EGM_07079 Guanine deaminase in Macaca fascicularis

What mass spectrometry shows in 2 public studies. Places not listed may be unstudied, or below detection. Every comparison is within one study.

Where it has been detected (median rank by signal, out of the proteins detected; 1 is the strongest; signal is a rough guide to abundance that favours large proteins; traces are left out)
- cerebral cortex | no. 120 of 5300 (1 study)
- spinal cord | no. 1700 of 5200 (1 study)
- liver | no. 2200 of 4300 (1 study)